# Xenopus tropicalis chmp3, Charged multivesicular body protein 3

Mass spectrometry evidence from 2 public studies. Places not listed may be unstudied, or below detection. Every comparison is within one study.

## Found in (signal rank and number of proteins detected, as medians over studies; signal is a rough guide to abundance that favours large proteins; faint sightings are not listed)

* stratum corneum  rank 130 of 290 (1 study)
* toe tip  rank 1500 of 2300 (1 study)
* back skin  rank 1400 of 2100 (1 study)